SWI3C SWI/SNF complex subunit SWI3C, Arabidopsis thaliana

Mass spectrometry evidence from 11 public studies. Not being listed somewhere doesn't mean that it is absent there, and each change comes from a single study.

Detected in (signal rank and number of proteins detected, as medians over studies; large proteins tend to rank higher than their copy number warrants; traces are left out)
whole plant; rank 3900 of 10000 (1 study)
seedling; rank 3700 of 6300 (3 studies, 1400 to 4200)

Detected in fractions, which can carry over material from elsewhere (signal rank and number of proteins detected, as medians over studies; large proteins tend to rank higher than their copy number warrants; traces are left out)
leaf nuclei, nuclear extract; rank 440 of 1600 (1 study)

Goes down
nitrogen starvation vs control with nitrogen, in atg7 knockout [Arabidopsis thaliana plants]: 1.6× (n=4)
nitrogen starvation vs control with nitrogen, in atg8 nine-gene mutant [Arabidopsis thaliana plants]: 1.6× (n=4)

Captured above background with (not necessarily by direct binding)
GBPL3-TurboID-3HA pull-down vs wild-type control pull-down [streptavidin pull-downs from biotin-treated 7-day-old Arabidopsis thaliana seedlings]: quantified only in GBPL3 bait (n=2)
SWP73B-YFP pull-down vs YFP-only control [anti-GFP pull-downs from three-week-old Arabidopsis thaliana plants]: 3800× (n=6)
SWP73A-YFP pull-down vs YFP-only control [anti-GFP pull-downs from three-week-old Arabidopsis thaliana plants]: 2700× (n=6)
RGA-TurboID pull-down vs GFP-TurboID control [streptavidin pull-downs from Arabidopsis thaliana seedlings expressing RGA-TurboID vs streptavidin pull-downs from Arabidopsis thaliana seedlings expressing GFP-TurboID]: 7.3× (n=3)
histone H2B-TurboID pull-down vs nuclear TurboID-YFP control [biotin-labelled streptavidin pull-downs from transgenic Arabidopsis thaliana seedlings expressing nuclear TurboID-YFP]: 2.8× (n=3)
AP1 pull-down vs YFP alone [GFP-trap pull-downs from nuclei of Arabidopsis thaliana shoot tissue]: 4.2× (n=3)